Malectin (mlec) in Danio rerio

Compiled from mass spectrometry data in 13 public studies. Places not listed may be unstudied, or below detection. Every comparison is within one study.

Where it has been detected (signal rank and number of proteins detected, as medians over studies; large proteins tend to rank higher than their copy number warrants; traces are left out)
liver | #720 of 5200 (1 study)
brain | #340 of 800 (1 study)
sperm | #960 of 4700 (1 study)
larva | #1200 of 3700 (2 studies, 680 to 1800)
PAC2 cells | #1700 of 6400 (1 study)
embryo | #1600 of 5700 (2 studies, 1300 to 2000)
gastrointestinal tract | #930 of 1700 (1 study)
retina | #860 of 1300 (1 study)
atrium | #2100 of 5300 (1 study)
larval trunk | #2300 of 5700 (1 study)
ventricle | #2300 of 5000 (1 study)

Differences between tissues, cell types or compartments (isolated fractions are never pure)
lens nucleus vs lens cortex [lens of adult wild-type AB zebrafish]: 1.7-fold higher (n=3)